# Triticum aestivum HP domain-containing protein (LOC123072515) [A0A3B6FXN1]

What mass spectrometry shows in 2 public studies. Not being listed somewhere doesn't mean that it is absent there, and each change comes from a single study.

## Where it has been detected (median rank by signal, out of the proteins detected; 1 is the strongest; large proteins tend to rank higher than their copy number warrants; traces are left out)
root — no. 270 of 6100 (1 study)
leaf — no. 300 of 4100 (1 study)

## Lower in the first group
leaves of hydroponically grown wheat seedlings (cultivar Leningradskaya 6); drought (20% PEG-6000, 8 days) vs control: 1.4× (n=3)